## Lecithin-cholesterol acyltransferase-like 1 (LOC100274532) in Zea mays [B4FU03]

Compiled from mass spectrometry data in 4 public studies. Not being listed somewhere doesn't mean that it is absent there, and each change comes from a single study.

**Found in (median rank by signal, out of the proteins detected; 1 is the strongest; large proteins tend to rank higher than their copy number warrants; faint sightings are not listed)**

- leaf: #340 of 1700 (1 study)
- root: #1800 of 3700 (2 studies, 680 to 2800)

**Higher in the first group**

- roots of greenhouse-grown maize plants inoculated with Andropogon virginicus soil rhizobiota; live vs autoclaved Andropogon inoculum, both under drought: 3.6x (n=3)
- roots of greenhouse-grown maize plants inoculated with Andropogon virginicus soil rhizobiota; live vs autoclaved Andropogon inoculum, both under ambient moisture: 2.5x (n=3)

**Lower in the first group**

- leaves of popcorn maize seedlings of the osmotic-tolerant inbred line 1824-2; PEG osmotic stress vs control in tolerant line: 2.2x (n=3)